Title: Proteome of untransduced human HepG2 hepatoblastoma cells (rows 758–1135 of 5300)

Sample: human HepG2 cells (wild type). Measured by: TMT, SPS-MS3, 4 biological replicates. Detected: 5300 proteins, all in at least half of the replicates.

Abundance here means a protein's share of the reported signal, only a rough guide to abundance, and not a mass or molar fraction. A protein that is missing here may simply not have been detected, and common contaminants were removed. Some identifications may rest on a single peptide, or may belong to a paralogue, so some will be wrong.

Symbol	Accession	Protein	Amount (%)
NSUN2	Q08J23	RNA cytosine C(5)-methyltransferase NSUN2	0.035
HP	P00738	Haptoglobin	0.034
RAB6A	P20340	Ras-related protein Rab-6A	0.034
USP5	P45974	Ubiquitin carboxyl-terminal hydrolase 5	0.034
LSS	P48449	Lanosterol synthase	0.034
FAH	P16930	Fumarylacetoacetase	0.034
APOH	P02749	Beta-2-glycoprotein 1	0.034
CAT	P04040	Catalase	0.034
SMC2	O95347	Structural maintenance of chromosomes protein 2	0.034
CTNNA1	P35221	Catenin alpha-1	0.034
ITGAV	P06756	Integrin alpha-V	0.034
EEF1D	P29692	Elongation factor 1-delta	0.034
TNPO1	Q92973	Transportin-1	0.034
SULT1A1	P50225	Sulfotransferase 1A1	0.034
PTGES2	Q9H7Z7	Prostaglandin E synthase 2	0.034
CEBPZ	Q03701	CCAAT/enhancer-binding protein zeta	0.034
DUSP3	P51452	Dual specificity protein phosphatase 3	0.034
NDUFS5	O43920	NADH dehydrogenase [ubiquinone] iron-sulfur protein 5	0.034
TMT1A	Q9H8H3	Thiol S-methyltransferase TMT1A	0.034
ALDH3A2	P51648	Aldehyde dehydrogenase family 3 member A2	0.034
FAHD1	Q6P587	Oxaloacetate tautomerase FAHD1, mitochondrial	0.034
ARFGEF1	Q9Y6D6	Brefeldin A-inhibited guanine nucleotide-exchange protein 1	0.034
PPME1	Q9Y570	Protein phosphatase methylesterase 1	0.033
SPAG9	O60271	C-Jun-amino-terminal kinase-interacting protein 4	0.033
PRMT5	O14744	Protein arginine N-methyltransferase 5	0.033
PNN	Q9H307	Pinin	0.033
S100A13	Q99584	Protein S100-A13	0.033
DHCR7	Q9UBM7	7-dehydrocholesterol reductase	0.033
NCAPG	Q9BPX3	Condensin complex subunit 3	0.033
SARS1	P49591	Serine--tRNA ligase, cytoplasmic	0.033
ERP44	Q9BS26	Endoplasmic reticulum resident protein 44	0.033
FLII	Q13045	Protein flightless-1 homolog	0.033
CDC42	P60953	Cell division control protein 42 homolog	0.033
RPN2	P04844	Dolichyl-diphosphooligosaccharide--protein glycosyltransferase subunit 2	0.033
SMARCA5	O60264	SWI/SNF-related matrix-associated actin-dependent regulator of chromatin subfamily A member 5	0.033
SUB1	P53999	Activated RNA polymerase II transcriptional coactivator p15	0.033
THOC2	Q8NI27	THO complex subunit 2	0.033
APEH	P13798	Acylamino-acid-releasing enzyme	0.033
XRN2	Q9H0D6	5'-3' exoribonuclease 2	0.033
LRBA	P50851	Lipopolysaccharide-responsive and beige-like anchor protein	0.033
CRAT	P43155	Carnitine O-acetyltransferase	0.033
CGNL1	Q0VF96	Cingulin-like protein 1	0.033
RPS24	P62847	Small ribosomal subunit protein eS24	0.033
ALDH5A1	P51649	Succinate-semialdehyde dehydrogenase, mitochondrial	0.033
GYG1	P46976	Glycogenin-1	0.033
SKP1	P63208	S-phase kinase-associated protein 1	0.033
GLO1	Q04760	Lactoylglutathione lyase	0.033
ABAT	P80404	4-aminobutyrate aminotransferase, mitochondrial	0.033
PRPF6	O94906	Pre-mRNA-processing factor 6	0.033
NACA	E9PAV3	Nascent polypeptide-associated complex subunit alpha, muscle-specific form	0.033
EHBP1	Q8NDI1	EH domain-binding protein 1	0.033
CTSA	P10619	Lysosomal protective protein	0.033
RBM12	Q9NTZ6	RNA-binding protein 12	0.032
PRPF40A	O75400	Pre-mRNA-processing factor 40 homolog A	0.032
PREP	P48147	Prolyl endopeptidase	0.032
RNF213	Q63HN8	E3 ubiquitin-protein ligase RNF213	0.032
SEC24A	O95486	Protein transport protein Sec24A	0.032
ACTR2	P61160	Actin-related protein 2	0.032
POLDIP3	Q9BY77	Polymerase delta-interacting protein 3	0.032
PSMC1	P62191	26S proteasome regulatory subunit 4	0.032
MTAP	Q13126	S-methyl-5'-thioadenosine phosphorylase	0.032
PAIP1	Q9H074	Polyadenylate-binding protein-interacting protein 1	0.032
CAB39	Q9Y376	Calcium-binding protein 39	0.032
RAB4A	P20338	Ras-related protein Rab-4A	0.032
EIF4A1	P60842	Eukaryotic initiation factor 4A-I	0.032
ZNF207	O43670	BUB3-interacting and GLEBS motif-containing protein ZNF207	0.032
PSPH	P78330	Phosphoserine phosphatase	0.032
TSG101	Q99816	Tumor susceptibility gene 101 protein	0.032
FKBP10	Q96AY3	Peptidyl-prolyl cis-trans isomerase FKBP10	0.032
AK3	Q9UIJ7	GTP:AMP phosphotransferase AK3, mitochondrial	0.032
SNX5	Q9Y5X3	Sorting nexin-5	0.032
NPC1	O15118	NPC intracellular cholesterol transporter 1	0.032
TM9SF4	Q92544	Transmembrane 9 superfamily member 4	0.032
FAU	P62861	Ubiquitin-like FUBI-ribosomal protein eS30 fusion protein	0.032
SORD	Q00796	Sorbitol dehydrogenase	0.032
ABHD10	Q9NUJ1	Palmitoyl-protein thioesterase ABHD10, mitochondrial	0.032
HNRNPF	P52597	Heterogeneous nuclear ribonucleoprotein F	0.032
HMGB1	P09429	High mobility group protein B1	0.032
GFUS	Q13630	GDP-L-fucose synthase	0.032
TOMM70	O94826	Mitochondrial import receptor subunit TOM70	0.032
AP2M1	Q96CW1	AP-2 complex subunit mu	0.032
PPIF	P30405	Peptidyl-prolyl cis-trans isomerase F, mitochondrial	0.032
SRP72	O76094	Signal recognition particle subunit SRP72	0.032
MAVS	Q7Z434	Mitochondrial antiviral-signaling protein	0.032
WRNIP1	Q96S55	ATPase WRNIP1	0.031
CHERP	Q8IWX8	Calcium homeostasis endoplasmic reticulum protein	0.031
DNAJB1	P25685	DnaJ homolog subfamily B member 1	0.031
SMC4	Q9NTJ3	Structural maintenance of chromosomes protein 4	0.031
PSMB1	P20618	Proteasome subunit beta type-1	0.031
SPR	P35270	Sepiapterin reductase	0.031
HM13	Q8TCT9	Signal peptide peptidase	0.031
PRKAR1A	P10644	cAMP-dependent protein kinase type I-alpha regulatory subunit	0.031
FARSA	Q9Y285	Phenylalanine--tRNA ligase alpha subunit	0.031
TUBB1	Q9H4B7	Tubulin beta-1 chain	0.031
MAIP1	Q8WWC4	m-AAA protease-interacting protein 1, mitochondrial	0.031
CYP51A1	Q16850	Lanosterol 14-alpha demethylase	0.031
GIGYF2	Q6Y7W6	GRB10-interacting GYF protein 2	0.031
RUVBL1	Q9Y265	RuvB-like 1	0.031
EIF2AK2	P19525	Interferon-induced, double-stranded RNA-activated protein kinase	0.031
PRKAR2A	P13861	cAMP-dependent protein kinase type II-alpha regulatory subunit	0.031
PFDN5	Q99471	Prefoldin subunit 5	0.031
PTPN1	P18031	Tyrosine-protein phosphatase non-receptor type 1	0.031
FTO	Q9C0B1	Alpha-ketoglutarate-dependent dioxygenase FTO	0.031
MOGS	Q13724	Mannosyl-oligosaccharide glucosidase	0.031
HEXA	P06865	Beta-hexosaminidase subunit alpha	0.031
TUBB	P07437	Tubulin beta chain	0.031
NMT1	P30419	Glycylpeptide N-tetradecanoyltransferase 1	0.031
AGK	Q53H12	Acylglycerol kinase, mitochondrial	0.031
PTK7	Q13308	Inactive tyrosine-protein kinase 7	0.031
GAPVD1	Q14C86	GTPase-activating protein and VPS9 domain-containing protein 1	0.031
HEATR1	Q9H583	HEAT repeat-containing protein 1	0.031
PSMD12	O00232	26S proteasome non-ATPase regulatory subunit 12	0.031
RBM39	Q14498	RNA-binding protein 39	0.031
OTUB1	Q96FW1	Ubiquitin thioesterase OTUB1	0.031
RABGAP1	Q9Y3P9	Rab GTPase-activating protein 1	0.031
PHB1	P35232	Prohibitin 1	0.031
LGALS3BP	Q08380	Galectin-3-binding protein	0.031
MCM4	P33991	DNA replication licensing factor MCM4	0.031
RPL18A	Q02543	Large ribosomal subunit protein eL20	0.031
PIPOX	Q9P0Z9	Peroxisomal sarcosine oxidase	0.031
CPSF6	Q16630	Cleavage and polyadenylation specificity factor subunit 6	0.031
AHSG	P02765	Alpha-2-HS-glycoprotein	0.031
ACOX1	Q15067	Peroxisomal acyl-coenzyme A oxidase 1	0.031
SEC24B	O95487	Protein transport protein Sec24B	0.03
IGSF1	Q8N6C5	Immunoglobulin superfamily member 1	0.03
RBBP7	Q16576	Histone-binding protein RBBP7	0.03
AP3B1	O00203	AP-3 complex subunit beta-1	0.03
PSMB3	P49720	Proteasome subunit beta type-3	0.03
PSMA4	P25789	Proteasome subunit alpha type-4	0.03
ACY1	Q03154	Aminoacylase-1	0.03
CD2AP	Q9Y5K6	CD2-associated protein	0.03
API5	Q9BZZ5	Apoptosis inhibitor 5	0.03
RPL21	P46778	Large ribosomal subunit protein eL21	0.03
AIMP1	Q12904	Aminoacyl tRNA synthase complex-interacting multifunctional protein 1	0.03
SBDS	Q9Y3A5	Ribosome maturation protein SBDS	0.03
MRPS22	P82650	Small ribosomal subunit protein mS22	0.03
PZP	P20742	Pregnancy zone protein	0.03
ADH6	P28332	Alcohol dehydrogenase 6	0.03
USP10	Q14694	Ubiquitin carboxyl-terminal hydrolase 10	0.03
GC	P02774	Vitamin D-binding protein	0.03
EXOSC10	Q01780	Exosome complex component 10	0.03
PDPR	Q8NCN5	Pyruvate dehydrogenase phosphatase regulatory subunit, mitochondrial	0.03
DCXR	Q7Z4W1	L-xylulose reductase	0.03
AFG2A	Q8NB90	ATPase family gene 2 protein homolog A	0.03
RPL17	P18621	Large ribosomal subunit protein uL22	0.03
CADM1	Q9BY67	Cell adhesion molecule 1	0.03
PLOD1	Q02809	Procollagen-lysine,2-oxoglutarate 5-dioxygenase 1	0.03
BAZ1B	Q9UIG0	Tyrosine-protein kinase BAZ1B	0.03
SLIRP	Q9GZT3	SRA stem-loop-interacting RNA-binding protein, mitochondrial	0.03
DDX42	Q86XP3	ATP-dependent RNA helicase DDX42	0.03
NOP9	Q86U38	Nucleolar protein 9	0.03
UBE2O	Q9C0C9	(E3-independent) E2 ubiquitin-conjugating enzyme	0.03
PPP1CA	P62136	Serine/threonine-protein phosphatase PP1-alpha catalytic subunit	0.03
GSTA2	P09210	Glutathione S-transferase A2	0.03
TOMM34	Q15785	Mitochondrial import receptor subunit TOM34	0.03
PDLIM1	O00151	PDZ and LIM domain protein 1	0.03
GMPS	P49915	GMP synthase [glutamine-hydrolyzing]	0.03
LRP1	Q07954	Prolow-density lipoprotein receptor-related protein 1	0.029
ERP29	P30040	Endoplasmic reticulum resident protein 29	0.029
PSMB5	P28074	Proteasome subunit beta type-5	0.029
TRAPPC6B	Q86SZ2	Trafficking protein particle complex subunit 6B	0.029
CDK1	P06493	Cyclin-dependent kinase 1	0.029
GATD3B	A0A0B4J2D5	Putative glutamine amidotransferase-like class 1 domain-containing protein 3B, mitochondrial	0.029
SERPINF1	P36955	Pigment epithelium-derived factor	0.029
TM9SF2	Q99805	Transmembrane 9 superfamily member 2	0.029
TMX1	Q9H3N1	Thioredoxin-related transmembrane protein 1	0.029
NAMPT	P43490	Nicotinamide phosphoribosyltransferase	0.029
USP39	Q53GS9	Ubiquitin carboxyl-terminal hydrolase 39	0.029
RAB5C	P51148	Ras-related protein Rab-5C	0.029
GSTO1	P78417	Glutathione S-transferase omega-1	0.029
RPL36	Q9Y3U8	Large ribosomal subunit protein eL36	0.029
CTPS2	Q9NRF8	CTP synthase 2	0.029
SACM1L	Q9NTJ5	Phosphatidylinositol-3-phosphatase SAC1	0.029
ELOB	Q15370	Elongin-B	0.029
CLIP1	P30622	CAP-Gly domain-containing linker protein 1	0.029
NDUFA4	O00483	Cytochrome c oxidase subunit NDUFA4	0.029
USP11	P51784	Ubiquitin carboxyl-terminal hydrolase 11	0.029
CARM1	Q86X55	Histone-arginine methyltransferase CARM1	0.029
DRG1	Q9Y295	Developmentally-regulated GTP-binding protein 1	0.029
NDUFS3	O75489	NADH dehydrogenase [ubiquinone] iron-sulfur protein 3, mitochondrial	0.029
CTR9	Q6PD62	RNA polymerase-associated protein CTR9 homolog	0.029
OXSR1	O95747	Serine/threonine-protein kinase OSR1	0.029
MYH14	Q7Z406	Myosin-14	0.029
PSMC6	P62333	26S proteasome regulatory subunit 10B	0.029
AHSA1	O95433	Activator of 90 kDa heat shock protein ATPase homolog 1	0.029
NAP1L4	Q99733	Nucleosome assembly protein 1-like 4	0.029
RPL34	P49207	Large ribosomal subunit protein eL34	0.029
STK39	Q9UEW8	STE20/SPS1-related proline-alanine-rich protein kinase	0.029
SRPRA	P08240	Signal recognition particle receptor subunit alpha	0.029
TSN	Q15631	Translin	0.029
DNMT1	P26358	DNA (cytosine-5)-methyltransferase 1	0.029
ACADS	P16219	Short-chain specific acyl-CoA dehydrogenase, mitochondrial	0.029
AP1B1	Q10567	AP-1 complex subunit beta-1	0.029
SLC25A12	O75746	Electrogenic aspartate/glutamate antiporter SLC25A12, mitochondrial	0.029
DHCR24	Q15392	Delta(24)-sterol reductase	0.029
TOP2A	P11388	DNA topoisomerase 2-alpha	0.028
ASRGL1	Q7L266	Isoaspartyl peptidase/L-asparaginase	0.028
IDH2	P48735	Isocitrate dehydrogenase [NADP], mitochondrial	0.028
ECI1	P42126	Enoyl-CoA delta isomerase 1, mitochondrial	0.028
LIPA	P38571	Lysosomal acid lipase/cholesteryl ester hydrolase	0.028
PEG3	Q9GZU2	Paternally-expressed gene 3 protein	0.028
CUL3	Q13618	Cullin-3	0.028
TXNDC12	O95881	Thioredoxin domain-containing protein 12	0.028
ANXA7	P20073	Annexin A7	0.028
PMPCB	O75439	Mitochondrial-processing peptidase subunit beta	0.028
NDUFS1	P28331	NADH-ubiquinone oxidoreductase 75 kDa subunit, mitochondrial	0.028
LZIC	Q8WZA0	Protein LZIC	0.028
STAU1	O95793	Double-stranded RNA-binding protein Staufen homolog 1	0.028
PSMB2	P49721	Proteasome subunit beta type-2	0.028
DNAJA2	O60884	DnaJ homolog subfamily A member 2	0.028
MRPL3	P09001	Large ribosomal subunit protein uL3m	0.028
DUSP7	H7C4Z0	Isoform of Q16829, Dual-specificity protein phosphatase 7	0.028
DHX30	Q7L2E3	ATP-dependent RNA helicase DHX30	0.028
GSTM3	P21266	Glutathione S-transferase Mu 3	0.028
MVP	Q14764	Major vault protein	0.028
RAP1GDS1	P52306	Rap1 GTPase-GDP dissociation stimulator 1	0.028
UTP14A	Q9BVJ6	U3 small nucleolar RNA-associated protein 14 homolog A	0.028
CPVL	Q9H3G5	Probable serine carboxypeptidase CPVL	0.028
YWHAG	P61981	14-3-3 protein gamma	0.028
FNDC3B	Q53EP0	Fibronectin type III domain-containing protein 3B	0.028
SAMM50	Q9Y512	Sorting and assembly machinery component 50 homolog	0.028
PTGR1	Q14914	Prostaglandin reductase 1	0.028
PHB2	Q99623	Prohibitin-2	0.028
TOMM40	O96008	Mitochondrial import receptor subunit TOM40 homolog	0.028
PSMB4	P28070	Proteasome subunit beta type-4	0.028
CPNE3	O75131	Copine-3	0.028
EIF3H	O15372	Eukaryotic translation initiation factor 3 subunit H	0.028
LARS2	Q15031	Leucine--tRNA ligase, mitochondrial	0.028
IKBIP	Q70UQ0	Inhibitor of nuclear factor kappa-B kinase-interacting protein	0.028
ATP5ME	P56385	ATP synthase F(0) complex subunit e, mitochondrial	0.027
THOP1	P52888	Thimet oligopeptidase	0.027
PSMD4	P55036	26S proteasome non-ATPase regulatory subunit 4	0.027
ZFR	Q96KR1	Zinc finger RNA-binding protein	0.027
SLC25A1	P53007	Tricarboxylate transport protein, mitochondrial	0.027
ATP1B1	P05026	Sodium/potassium-transporting ATPase subunit beta-1	0.027
AP2A2	O94973	AP-2 complex subunit alpha-2	0.027
SEC23IP	Q9Y6Y8	SEC23-interacting protein	0.027
RAB3GAP2	Q9H2M9	Rab3 GTPase-activating protein non-catalytic subunit	0.027
RPL12	P30050	Large ribosomal subunit protein uL11	0.027
SERPINA3	P01011	Alpha-1-antichymotrypsin	0.027
IPO7	O95373	Importin-7	0.027
TMEM43	Q9BTV4	Transmembrane protein 43	0.027
DDAH1	O94760	N(G),N(G)-dimethylarginine dimethylaminohydrolase 1	0.027
PRRC1	Q96M27	Protein PRRC1	0.027
TMED7	Q9Y3B3	Transmembrane emp24 domain-containing protein 7	0.027
IDE	P14735	Insulin-degrading enzyme	0.027
CHD2	O14647	Chromodomain-helicase-DNA-binding protein 2	0.027
NCEH1	Q6PIU2	Neutral cholesterol ester hydrolase 1	0.027
CTNNBL1	Q8WYA6	Beta-catenin-like protein 1	0.027
P4HA2	O15460	Prolyl 4-hydroxylase subunit alpha-2	0.027
PRMT1	Q99873	Protein arginine N-methyltransferase 1	0.027
PNP	P00491	Purine nucleoside phosphorylase	0.027
LYZ	P61626	Lysozyme C	0.027
RPS18	P62269	Small ribosomal subunit protein uS13	0.027
ERMP1	Q7Z2K6	Endoplasmic reticulum metallopeptidase 1	0.027
ARF6	P62330	ADP-ribosylation factor 6	0.027
POLDIP2	Q9Y2S7	Polymerase delta-interacting protein 2	0.027
ATP5MG	O75964	ATP synthase F(0) complex subunit g, mitochondrial	0.027
PARN	O95453	Poly(A)-specific ribonuclease PARN	0.027
PBXIP1	Q96AQ6	Pre-B-cell leukemia transcription factor-interacting protein 1	0.027
PKP2	Q99959	Plakophilin-2	0.027
NCSTN	Q92542	Nicastrin	0.027
RPS4X	P62701	Small ribosomal subunit protein eS4, X isoform	0.027
NOP58	Q9Y2X3	Nucleolar protein 58	0.027
RPL27A	P46776	Large ribosomal subunit protein uL15	0.027
ACAT2	Q9BWD1	Acetyl-CoA acetyltransferase, cytosolic	0.027
WDR11	Q9BZH6	WD repeat-containing protein 11	0.027
CHMP1A	Q9HD42	Charged multivesicular body protein 1a	0.027
FEN1	P39748	Flap endonuclease 1	0.027
MRE11	P49959	Double-strand break repair protein MRE11	0.027
FRAS1	Q86XX4	Extracellular matrix organizing protein FRAS1	0.027
SDF2L1	Q9HCN8	Stromal cell-derived factor 2-like protein 1	0.026
NDUFA12	Q9UI09	NADH dehydrogenase [ubiquinone] 1 alpha subcomplex subunit 12	0.026
TPX2	Q9ULW0	Targeting protein for Xklp2	0.026
NUDC	Q9Y266	Nuclear migration protein nudC	0.026
EHHADH	Q08426	Peroxisomal bifunctional enzyme	0.026
ALDH9A1	P49189	4-trimethylaminobutyraldehyde dehydrogenase	0.026
KPNA3	O00505	Importin subunit alpha-4	0.026
OGDH	Q02218	2-oxoglutarate dehydrogenase complex component E1	0.026
ACO1	P21399	Cytoplasmic aconitate hydratase	0.026
EHD1	Q9H4M9	EH domain-containing protein 1	0.026
EIF6	P56537	Eukaryotic translation initiation factor 6	0.026
DYNC1LI2	O43237	Cytoplasmic dynein 1 light intermediate chain 2	0.026
SEC63	Q9UGP8	Translocation protein SEC63 homolog	0.026
NIT2	Q9NQR4	Omega-amidase NIT2	0.026
ITGA2	P17301	Integrin alpha-2	0.026
RBM17	Q96I25	Splicing factor 45	0.026
ACSF2	Q96CM8	Medium-chain acyl-CoA ligase ACSF2, mitochondrial	0.026
GMPPA	Q96IJ6	Mannose-1-phosphate guanylyltransferase regulatory subunit alpha	0.026
RPL8	P62917	Large ribosomal subunit protein uL2	0.026
MAP1S	Q66K74	Microtubule-associated protein 1S	0.026
SERPINB6	P35237	Serpin B6	0.026
MYO18A	Q92614	Unconventional myosin-XVIIIa	0.026
FUBP3	Q96I24	Far upstream element-binding protein 3	0.026
TIMM44	O43615	Mitochondrial import inner membrane translocase subunit TIM44	0.026
SNX6	Q9UNH7	Sorting nexin-6	0.026
GRPEL1	Q9HAV7	GrpE protein homolog 1, mitochondrial	0.026
GNAI2	P04899	Guanine nucleotide-binding protein G(i) subunit alpha-2	0.026
PSMD6	Q15008	26S proteasome non-ATPase regulatory subunit 6	0.026
UBR5	O95071	E3 ubiquitin-protein ligase UBR5	0.026
GMPR2	Q9P2T1	GMP reductase 2	0.026
U2SURP	O15042	U2 snRNP-associated SURP motif-containing protein	0.026
FARP1	Q9Y4F1	FERM, ARHGEF and pleckstrin domain-containing protein 1	0.026
NHERF1	O14745	Na(+)/H(+) exchange regulatory cofactor NHE-RF1	0.026
MTCH1	Q9NZJ7	Mitochondrial carrier homolog 1	0.026
PDS5B	Q9NTI5	Sister chromatid cohesion protein PDS5 homolog B	0.026
GNL3	Q9BVP2	Guanine nucleotide-binding protein-like 3	0.026
APOL2	J3KQL8	Isoform of Q9BQE5, Apolipoprotein L2	0.026
NFS1	Q9Y697	Cysteine desulfurase	0.026
HSDL1	Q3SXM5	Inactive hydroxysteroid dehydrogenase-like protein 1	0.026
AFG3L2	Q9Y4W6	Mitochondrial inner membrane m-AAA protease component AFG3L2	0.026
PRPSAP2	O60256	Phosphoribosyl pyrophosphate synthase-associated protein 2	0.026
DYNC1I2	Q13409	Cytoplasmic dynein 1 intermediate chain 2	0.026
ELP3	Q9H9T3	Elongator complex protein 3	0.026
CKB	P12277	Creatine kinase B-type	0.026
IDH3A	P50213	Isocitrate dehydrogenase [NAD] subunit alpha, mitochondrial	0.026
CUL2	Q13617	Cullin-2	0.026
NCKAP1	Q9Y2A7	Nck-associated protein 1	0.026
HGD	Q93099	Homogentisate 1,2-dioxygenase	0.026
DNAJC7	Q99615	DnaJ homolog subfamily C member 7	0.026
NIPSNAP1	Q9BPW8	Protein NipSnap homolog 1	0.026
ARAP1	Q96P48	Arf-GAP with Rho-GAP domain, ANK repeat and PH domain-containing protein 1	0.025
MSI2	Q96DH6	RNA-binding protein Musashi homolog 2	0.025
LARS1	Q9P2J5	Leucine--tRNA ligase, cytoplasmic	0.025
SUGP2	Q8IX01	SURP and G-patch domain-containing protein 2	0.025
SMS	P52788	Spermine synthase	0.025
SYAP1	Q96A49	Synapse-associated protein 1	0.025
RPS6	P62753	Small ribosomal subunit protein eS6	0.025
TRA2B	P62995	Transformer-2 protein homolog beta	0.025
CALD1	Q05682	Caldesmon	0.025
RPS26	P62854	Small ribosomal subunit protein eS26	0.025
THRAP3	Q9Y2W1	Thyroid hormone receptor-associated protein 3	0.025
PIPSL	A2A3N6	Putative PIP5K1A and PSMD4-like protein	0.025
PELP1	Q8IZL8	Proline-, glutamic acid- and leucine-rich protein 1	0.025
PDE12	Q6L8Q7	2',5'-phosphodiesterase 12	0.025
RPS13	P62277	Small ribosomal subunit protein uS15	0.025
RPA1	P27694	Replication protein A 70 kDa DNA-binding subunit	0.025
TXNDC5	Q8NBS9	Thioredoxin domain-containing protein 5	0.025
POLR2B	P30876	DNA-directed RNA polymerase II subunit RPB2	0.025
DBI	P07108	Acyl-CoA-binding protein	0.025
IPO9	Q96P70	Importin-9	0.025
COX4I1	P13073	Cytochrome c oxidase subunit 4 isoform 1, mitochondrial	0.025
NUP153	P49790	Nuclear pore complex protein Nup153	0.025
PFKP	Q01813	ATP-dependent 6-phosphofructokinase, platelet type	0.025
SCYL1	Q96KG9	N-terminal kinase-like protein	0.025
PIGT	Q969N2	GPI-anchor transamidase component PIGT	0.025
GNL3L	Q9NVN8	Guanine nucleotide-binding protein-like 3-like protein	0.025
EEF1E1	O43324	Eukaryotic translation elongation factor 1 epsilon-1	0.025
PDS5A	Q29RF7	Sister chromatid cohesion protein PDS5 homolog A	0.025
EIF3F	O00303	Eukaryotic translation initiation factor 3 subunit F	0.025
OSBP	P22059	Oxysterol-binding protein 1	0.025
DLD	P09622	Dihydrolipoyl dehydrogenase, mitochondrial	0.025
PKN2	Q16513	Serine/threonine-protein kinase N2	0.025
PYCR2	Q96C36	Pyrroline-5-carboxylate reductase 2	0.025
EIF5	P55010	Eukaryotic translation initiation factor 5	0.025
UBA3	Q8TBC4	NEDD8-activating enzyme E1 catalytic subunit	0.025
AK2	P54819	Adenylate kinase 2, mitochondrial	0.025
ETFB	P38117	Electron transfer flavoprotein subunit beta	0.025
AP1M1	Q9BXS5	AP-1 complex subunit mu-1	0.025
NUP133	Q8WUM0	Nuclear pore complex protein Nup133	0.025
GARS1	P41250	Glycine--tRNA ligase	0.025
MRPL19	P49406	Large ribosomal subunit protein bL19m	0.025
RPL26	P61254	Large ribosomal subunit protein uL24	0.025
ICAM1	P05362	Intercellular adhesion molecule 1	0.025
TIMM23	O14925	Mitochondrial import inner membrane translocase subunit Tim23	0.025
ALDH1L2	Q3SY69	Mitochondrial 10-formyltetrahydrofolate dehydrogenase	0.025
EXOC7	Q9UPT5	Exocyst complex component 7	0.025
ALCAM	Q13740	CD166 antigen	0.025
BLVRA	P53004	Biliverdin reductase A	0.025
DDX47	Q9H0S4	Probable ATP-dependent RNA helicase DDX47	0.025
ARID1A	O14497	AT-rich interactive domain-containing protein 1A	0.025
ESYT1	Q9BSJ8	Extended synaptotagmin-1	0.024
CRYM	I3L3J9	Isoform of Q14894, Ketimine reductase mu-crystallin	0.024
RPS17	P08708	Small ribosomal subunit protein eS17	0.024
H1-0	P07305	Histone H1.0	0.024
GTF2E2	P29084	Transcription initiation factor IIE subunit beta	0.024
DDAH2	O95865	Putative hydrolase DDAH2	0.024
ARL1	P40616	ADP-ribosylation factor-like protein 1	0.024